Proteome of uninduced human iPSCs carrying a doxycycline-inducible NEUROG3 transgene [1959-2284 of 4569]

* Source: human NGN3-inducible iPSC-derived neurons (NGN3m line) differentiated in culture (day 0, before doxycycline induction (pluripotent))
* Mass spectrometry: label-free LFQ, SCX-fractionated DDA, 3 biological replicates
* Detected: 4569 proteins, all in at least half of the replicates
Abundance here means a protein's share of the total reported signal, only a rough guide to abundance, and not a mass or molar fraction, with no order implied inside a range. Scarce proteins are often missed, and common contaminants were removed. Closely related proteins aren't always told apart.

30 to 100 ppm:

| Gene name | Name |
| --- | --- |
| AAMP | Angio-associated migratory cell protein |
| ACADVL | Very long-chain specific acyl-CoA dehydrogenase, mitochondrial |
| ACBD3 | Golgi resident protein GCP60 |
| ADAM10 | Disintegrin and metalloproteinase domain-containing protein 10 |
| ADD3 | Gamma-adducin |
| AFDN | Afadin |
| AGFG1 | Arf-GAP domain and FG repeat-containing protein 1 |
| AGO1 | Protein argonaute-1 |
| AGO2 | Protein argonaute-2 |
| AHCTF1 | Protein ELYS |
| AIDA | Axin interactor, dorsalization-associated protein |
| ANKHD1 | Ankyrin repeat and KH domain-containing protein 1 |
| ANXA1 | Annexin A1 |
| ANXA7 | Annexin A7 |
| AP3M1 | AP-3 complex subunit mu-1 |
| ARFGAP2 | ADP-ribosylation factor GTPase-activating protein 2 |
| ARHGEF7 | Rho guanine nucleotide exchange factor 7 |
| ARID1A | AT-rich interactive domain-containing protein 1A |
| ARL1 | ADP-ribosylation factor-like protein 1 |
| ARMCX1 | Armadillo repeat-containing X-linked protein 1 |
| ARMCX2 | Armadillo repeat-containing X-linked protein 2 |
| ARPC5L | Actin-related protein 2/3 complex subunit 5-like protein |
| ASAH1 | Acid ceramidase |
| ATOX1 | Copper transport protein ATOX1 |
| ATP13A1 | Endoplasmic reticulum transmembrane helix translocase |
| ATP2C1 | Calcium-transporting ATPase type 2C member 1 |
| ATP6V1H | V-type proton ATPase subunit H |
| BAG5 | BAG family molecular chaperone regulator 5 |
| BCAM | Basal cell adhesion molecule |
| BCAR1 | Breast cancer anti-estrogen resistance protein 1 |
| BIRC6 | Dual E2 ubiquitin-conjugating enzyme/E3 ubiquitin-protein ligase BIRC6 |
| BLM | RecQ-like DNA helicase BLM |
| BLOC1S2 | Biogenesis of lysosome-related organelles complex 1 subunit 2 |
| BPTF | Nucleosome-remodeling factor subunit BPTF |
| BRK1 | Protein BRICK1 |
| BROX | BRO1 domain-containing protein BROX |
| CBL | E3 ubiquitin-protein ligase CBL |
| CCDC124 | Coiled-coil domain-containing protein 124 |
| CDC16 | Cell division cycle protein 16 homolog |
| CDCA8 | Borealin |
| CENPH | Centromere protein H |
| CEP170 | Centrosomal protein of 170 kDa |
| CGGBP1 | CGG triplet repeat-binding protein 1 |
| CHAF1B | Chromatin assembly factor 1 subunit B |
| CHD1 | Chromodomain-helicase-DNA-binding protein 1 |
| CHD7 | Chromodomain-helicase-DNA-binding protein 7 |
| CHEK2 | Serine/threonine-protein kinase Chk2 |
| CHMP4B | Charged multivesicular body protein 4b |
| CLASP1 | CLIP-associating protein 1 |
| CLPTM1 | Putative lipid scramblase CLPTM1 |
| CLUH | Clustered mitochondria protein homolog |
| CNOT3 | CCR4-NOT transcription complex subunit 3 |
| CNP | 2',3'-cyclic-nucleotide 3'-phosphodiesterase |
| CNPY2 | Canopy FGF signaling regulator 2 |
| COASY | Bifunctional coenzyme A synthase |
| COIL | Coilin |
| COL14A1 | Collagen alpha-1(XIV) chain |
| COPG2 | Coatomer subunit gamma-2 |
| COX6C | Cytochrome c oxidase subunit 6C |
| CPNE1 | Copine-1 |
| CPT2 | Carnitine O-palmitoyltransferase 2, mitochondrial |
| CREB1 | Cyclic AMP-responsive element-binding protein 1 |
| CRYZ | Quinone oxidoreductase |
| CSK | Tyrosine-protein kinase CSK |
| CSTF1 | Cleavage stimulation factor subunit 1 |
| CTPS2 | CTP synthase 2 |
| CTR9 | RNA polymerase-associated protein CTR9 homolog |
| CUL1 | Cullin-1 |
| CYRIB | CYFIP-related Rac1 interactor B |
| DBT | Lipoamide acyltransferase component of branched-chain alpha-keto acid dehydrogenase complex, mitochondrial |
| DCTN1 | Dynactin subunit 1 |
| DCTN4 | Dynactin subunit 4 |
| DDX10 | Probable ATP-dependent RNA helicase DDX10 |
| DDX50 | ATP-dependent RNA helicase DDX50 |
| DDX54 | ATP-dependent RNA helicase DDX54 |
| DEGS1 | Sphingolipid delta(4)-desaturase DES1 |
| DHX29 | ATP-dependent RNA helicase DHX29 |
| DHX37 | Probable ATP-dependent RNA helicase DHX37 |
| DLG3 | Disks large homolog 3 |
| DNAJA4 | DnaJ homolog subfamily A member 4 |
| DNTTIP2 | Deoxynucleotidyltransferase terminal-interacting protein 2 |
| DRAP1 | Dr1-associated corepressor |
| DSP | Desmoplakin |
| DYNC1LI2 | Cytoplasmic dynein 1 light intermediate chain 2 |
| EDC3 | Enhancer of mRNA-decapping protein 3 |
| EHD4 | EH domain-containing protein 4 |
| EI24 | Etoposide-induced protein 2.4 homolog |
| EIF2B1 | Translation initiation factor eIF2B subunit alpha |
| EIF4E2 | Eukaryotic translation initiation factor 4E type 2 |
| EIF4EBP2 | Eukaryotic translation initiation factor 4E-binding protein 2 |
| ELP1 | Elongator complex protein 1 |
| EMC1 | ER membrane protein complex subunit 1 |
| EMC3 | ER membrane protein complex subunit 3 |
| EMD | Emerin |
| EP300 | Histone acetyltransferase p300 |
| EPB41 | Protein 4.1 |
| EPPK1 | Epiplakin |
| ERLIN1 | Erlin-1 |
| EXOC4 | Exocyst complex component 4 |
| EXOSC7 | Exosome complex component RRP42 |
| FAF2 | FAS-associated factor 2 |
| FAHD1 | Oxaloacetate tautomerase FAHD1, mitochondrial |
| FAM177A1 | Protein FAM177A1 |
| FBXO2 | F-box only protein 2 |
| FKBP11 | Peptidyl-prolyl cis-trans isomerase FKBP11 |
| GCDH | Glutaryl-CoA dehydrogenase, mitochondrial |
| GGH | Gamma-glutamyl hydrolase |
| GID8 | Glucose-induced degradation protein 8 homolog |
| GINS2 | DNA replication complex GINS protein PSF2 |
| GLRX5 | Glutaredoxin-related protein 5, mitochondrial |
| GNB2 | Guanine nucleotide-binding protein G(I)/G(S)/G(T) subunit beta-2 |
| GOLPH3L | Golgi phosphoprotein 3-like |
| GPT2 | Alanine aminotransferase 2 |
| GSK3B | Glycogen synthase kinase-3 beta |
| GTF2F2 | General transcription factor IIF subunit 2 |
| GTPBP10 | GTP-binding protein 10 |
| HACD3 | Very-long-chain (3R)-3-hydroxyacyl-CoA dehydratase 3 |
| HACL1 | 2-hydroxyacyl-CoA lyase 1 |
| HEXIM1 | Protein HEXIM1 |
| HLA-A | HLA class I histocompatibility antigen, A alpha chain |
| HMBS | Porphobilinogen deaminase |
| HMGB2 | High mobility group protein B2 |
| HMGCR | 3-hydroxy-3-methylglutaryl-coenzyme A reductase |
| HMGN5 | High mobility group nucleosome-binding domain-containing protein 5 |
| HOMER1 | Homer protein homolog 1 |
| HPF1 | Histone PARylation factor 1 |
| IFT25 | Intraflagellar transport protein 25 homolog |
| IFT27 | Intraflagellar transport protein 27 homolog |
| ITM2C | Integral membrane protein 2C |
| KAT7 | Histone acetyltransferase KAT7 |
| KGD4 | Alpha-ketoglutarate dehydrogenase component 4 |
| KIF23 | Kinesin-like protein KIF23 |
| KIF4A | Chromosome-associated kinesin KIF4A |
| KIFBP | KIF-binding protein |
| LACTB | Serine beta-lactamase-like protein LACTB, mitochondrial |
| LEMD3 | Inner nuclear membrane protein Man1 |
| LIG1 | DNA ligase 1 |
| LIMA1 | LIM domain and actin-binding protein 1 |
| LRBA | Lipopolysaccharide-responsive and beige-like anchor protein |
| LSG1 | Large subunit GTPase 1 homolog |
| LSR | Lipolysis-stimulated lipoprotein receptor |
| LYAR | Cell growth-regulating nucleolar protein |
| MAP2K1 | Dual specificity mitogen-activated protein kinase kinase 1 |
| MAP2K2 | Dual specificity mitogen-activated protein kinase kinase 2 |
| MAP2K6 | Dual specificity mitogen-activated protein kinase kinase 6 |
| MAVS | Mitochondrial antiviral-signaling protein |
| MBD3 | Methyl-CpG-binding domain protein 3 |
| MESD | LRP chaperone MESD |
| METTL16 | RNA N(6)-adenosine-methyltransferase METTL16 |
| MFAP1 | Microfibrillar-associated protein 1 |
| MIEF1 | Mitochondrial ribosome and complex I assembly factor AltMIEF1 |
| MMS19 | MMS19 nucleotide excision repair protein homolog |
| MMUT | Methylmalonyl-CoA mutase, mitochondrial |
| MRPL38 | Large ribosomal subunit protein mL38 |
| MRPL4 | Large ribosomal subunit protein uL4m |
| MRPL41 | Large ribosomal subunit protein mL41 |
| MRPL47 | Large ribosomal subunit protein uL29m |
| MRPL49 | Large ribosomal subunit protein mL49 |
| MRPS10 | Small ribosomal subunit protein uS10m |
| MRPS15 | Small ribosomal subunit protein uS15m |
| MSI1 | RNA-binding protein Musashi homolog 1 |
| MT-CO2 | Cytochrome c oxidase subunit 2 |
| MTARC1 | Mitochondrial amidoxime-reducing component 1 |
| MYG1 | MYG1 exonuclease |
| NAA25 | N-alpha-acetyltransferase 25, NatB auxiliary subunit |
| NCKAP1 | Nck-associated protein 1 |
| NCOA5 | Nuclear receptor coactivator 5 |
| NDUFA13 | NADH dehydrogenase [ubiquinone] 1 alpha subcomplex subunit 13 |
| NDUFA3 | NADH dehydrogenase [ubiquinone] 1 alpha subcomplex subunit 3 |
| NDUFB4 | NADH dehydrogenase [ubiquinone] 1 beta subcomplex subunit 4 |
| NDUFS8 | NADH dehydrogenase [ubiquinone] iron-sulfur protein 8, mitochondrial |
| NDUFV2 | NADH dehydrogenase [ubiquinone] flavoprotein 2, mitochondrial |
| NFYB | Nuclear transcription factor Y subunit beta |
| NIF3L1 | NIF3-like protein 1 |
| NISCH | Nischarin |
| NOL10 | Nucleolar protein 10 |
| NOL11 | Nucleolar protein 11 |
| NOP16 | Nucleolar protein 16 |
| NOVA2 | RNA-binding protein Nova-2 |
| NQO1 | NAD(P)H dehydrogenase [quinone] 1 |
| NSUN5 | 28S rRNA (cytosine-C(5))-methyltransferase |
| NTPCR | Cancer-related nucleoside-triphosphatase |
| NUBP1 | Cytosolic Fe-S cluster assembly factor NUBP1 |
| NUP153 | Nuclear pore complex protein Nup153 |
| NUP214 | Nuclear pore complex protein Nup214 |
| NUP35 | Nucleoporin NUP35 |
| NUP37 | Nucleoporin Nup37 |
| NXF1 | Nuclear RNA export factor 1 |
| OARD1 | ADP-ribose glycohydrolase OARD1 |
| OSBP | Oxysterol-binding protein 1 |
| OSBPL11 | Oxysterol-binding protein-related protein 11 |
| OTUD6B | Deubiquitinase OTUD6B |
| P3H1 | Prolyl 3-hydroxylase 1 |
| PAF1 | RNA polymerase II-associated factor 1 homolog |
| PAK1IP1 | p21-activated protein kinase-interacting protein 1 |
| PAWR | PRKC apoptosis WT1 regulator protein |
| PBRM1 | Protein polybromo-1 |
| PC | Pyruvate carboxylase, mitochondrial |
| PCCB | Propionyl-CoA carboxylase beta chain, mitochondrial |
| PCNP | PEST proteolytic signal-containing nuclear protein |
| PDXDC1 | Pyridoxal-dependent decarboxylase domain-containing protein 1 |
| PEX19 | Peroxisomal biogenesis factor 19 |
| PGM2 | Phosphopentomutase |
| PHF6 | PHD finger protein 6 |
| PI4K2A | Phosphatidylinositol 4-kinase type 2-alpha |
| PICALM | Phosphatidylinositol-binding clathrin assembly protein |
| PLCH1 | 1-phosphatidylinositol 4,5-bisphosphate phosphodiesterase eta-1 |
| PLK1 | Serine/threonine-protein kinase PLK1 |
| PLRG1 | Pleiotropic regulator 1 |
| PMVK | Phosphomevalonate kinase |
| POFUT1 | GDP-fucose protein O-fucosyltransferase 1 |
| POGZ | Pogo transposable element with ZNF domain |
| POLDIP2 | Polymerase delta-interacting protein 2 |
| POLR1A | DNA-directed RNA polymerase I subunit RPA1 |
| POLR1D | DNA-directed RNA polymerases I and III subunit RPAC2 |
| POLR2D | DNA-directed RNA polymerase II subunit RPB4 |
| POLR2K | DNA-directed RNA polymerases I, II, and III subunit RPABC4 |
| PPAN | Suppressor of SWI4 1 homolog |
| PPP2R5E | Serine/threonine-protein phosphatase 2A 56 kDa regulatory subunit epsilon isoform |
| PPP3R1 | Calcineurin subunit B type 1 |
| PPP5C | Serine/threonine-protein phosphatase 5 |
| PPP6R3 | Serine/threonine-protein phosphatase 6 regulatory subunit 3 |
| PQBP1 | Polyglutamine-binding protein 1 |
| PRIM2 | DNA primase large subunit |
| PRKCA | Protein kinase C alpha type |
| PRORP | Mitochondrial ribonuclease P catalytic subunit |
| PRPH | Peripherin |
| PRPSAP1 | Phosphoribosyl pyrophosphate synthase-associated protein 1 |
| PTK2 | Focal adhesion kinase 1 |
| PTPN1 | Tyrosine-protein phosphatase non-receptor type 1 |
| RAB21 | Ras-related protein Rab-21 |
| RAB8A | Ras-related protein Rab-8A |
| RAI14 | Ankycorbin |
| RAP1A | Ras-related protein Rap-1A |
| RAP2C | Ras-related protein Rap-2c |
| RBM10 | RNA-binding protein 10 |
| RBM28 | RNA-binding protein 28 |
| RBM34 | RNA-binding protein 34 |
| RBM7 | RNA-binding protein 7 |
| RBMS1 | RNA-binding motif, single-stranded-interacting protein 1 |
| RBP1 | Retinol-binding protein 1 |
| RBX1 | E3 ubiquitin-protein ligase RBX1 |
| RFC1 | Replication factor C subunit 1 |
| RNF114 | E3 ubiquitin-protein ligase RNF114 |
| RNF2 | E3 ubiquitin-protein ligase RING2 |
| RNF40 | E3 ubiquitin-protein ligase BRE1B |
| RPE/RPEL1 | Ribulose-phosphate 3-epimerase |
| RPP30 | Ribonuclease P protein subunit p30 |
| RRP9 | U3 small nucleolar RNA-interacting protein 2 |
| RSL24D1 | Probable ribosome biogenesis protein RLP24 |
| S100A4 | Protein S100-A4 |
| SAMHD1 | Deoxynucleoside triphosphate triphosphohydrolase SAMHD1 |
| SDF4 | 45 kDa calcium-binding protein |
| SEC23IP | SEC23-interacting protein |
| SETD3 | Actin-histidine N-methyltransferase |
| SFSWAP | Splicing factor, suppressor of white-apricot homolog |
| SH3GL2 | Endophilin-A1 |
| SIRT1 | NAD-dependent protein deacetylase sirtuin-1 |
| SKA1 | SKA complex subunit 1 |
| SKIC2 | Superkiller complex protein 2 |
| SLC44A2 | Choline transporter-like protein 2 |
| SMARCD2 | SWI/SNF-related matrix-associated actin-dependent regulator of chromatin subfamily D member 2 |
| SNX12 | Sorting nexin-12 |
| SORL1 | Sortilin-related receptor |
| SPG7 | Mitochondrial inner membrane m-AAA protease component paraplegin |
| SPRYD4 | SPRY domain-containing protein 4 |
| SRP19 | Signal recognition particle 19 kDa protein |
| SRPRA | Signal recognition particle receptor subunit alpha |
| SS18 | Protein SSXT |
| SSR3 | Translocon-associated protein subunit gamma |
| STAMBP | STAM-binding protein |
| STAT3 | Signal transducer and activator of transcription 3 |
| STRN | Striatin |
| STX7 | Syntaxin-7 |
| SUCLG1 | Succinate--CoA ligase [ADP/GDP-forming] subunit alpha, mitochondrial |
| SUCLG2 | Succinate--CoA ligase [GDP-forming] subunit beta, mitochondrial |
| SUGP2 | SURP and G-patch domain-containing protein 2 |
| SYPL1 | Synaptophysin like 1 |
| THOC5 | THO complex subunit 5 |
| THOC6 | THO complex subunit 6 |
| THUMPD3 | tRNA (guanine(6)-N(2))-methyltransferase THUMP3 |
| TIGAR | Fructose-2,6-bisphosphatase TIGAR |
| TIGD1 | Tigger transposable element-derived protein 1 |
| TIPRL | TIP41-like protein |
| TKFC | Triokinase/FMN cyclase |
| TMED2 | Transmembrane emp24 domain-containing protein 2 |
| TMED7 | Transmembrane emp24 domain-containing protein 7 |
| TMEM214 | Transmembrane protein 214 |
| TMEM43 | Transmembrane protein 43 |
| TMTC3 | Protein O-mannosyl-transferase TMTC3 |
| TP53I3 | Quinone oxidoreductase PIG3 |
| TPMT | Thiopurine S-methyltransferase |
| TRMT6 | tRNA (adenine(58)-N(1))-methyltransferase non-catalytic subunit TRM6 |
| TSR2 | Pre-rRNA-processing protein TSR2 homolog |
| UBE2R2 | Ubiquitin-conjugating enzyme E2 R2 |
| UBLCP1 | Ubiquitin-like domain-containing CTD phosphatase 1 |
| UBXN1 | UBX domain-containing protein 1 |
| UCHL5 | Ubiquitin carboxyl-terminal hydrolase |
| UFD1 | Ubiquitin recognition factor in ER-associated degradation protein 1 |
| UNC45A | Protein unc-45 homolog A |
| UPF2 | Regulator of nonsense transcripts 2 |
| UQCC2 | Ubiquinol-cytochrome c reductase complex assembly factor 2 |
| USP11 | Ubiquitin carboxyl-terminal hydrolase 11 |
| USP8 | Ubiquitin carboxyl-terminal hydrolase 8 |
| VAC14 | Protein VAC14 homolog |
| VRK2 | Serine/threonine-protein kinase VRK2 |
| WBP2 | WW domain-binding protein 2 |
| WDR4 | tRNA (guanine-N(7)-)-methyltransferase non-catalytic subunit WDR4 |
| XPOT | Exportin-T |
| YAP1 | Transcriptional coactivator YAP1 |
| YME1L1 | ATP-dependent zinc metalloprotease YME1L1 |
| ZC3H14 | Zinc finger CCCH domain-containing protein 14 |
| ZC3H4 | Zinc finger CCCH domain-containing protein 4 |
| ZC3HAV1 | Zinc finger CCCH-type antiviral protein 1 |
| ZC3HC1 | Zinc finger C3HC-type protein 1 |
| ZCCHC3 | Zinc finger CCHC domain-containing protein 3 |
| ZCCHC8 | Zinc finger CCHC domain-containing protein 8 |
| ZIC2 | Zinc finger protein ZIC 2 |
| ZMYM2 | Zinc finger MYM-type protein 2 |
| ZMYM3 | Zinc finger MYM-type protein 3 |
| ZNF346 | Zinc finger protein 346 |
| ZNF483 | Zinc finger protein 483 |
| ZNF706 | Zinc finger protein 706 |
| ZPR1 | Zinc finger protein ZPR1 |
| ZRANB2 | Zinc finger Ran-binding domain-containing protein 2 |
| ZWILCH | Protein zwilch homolog |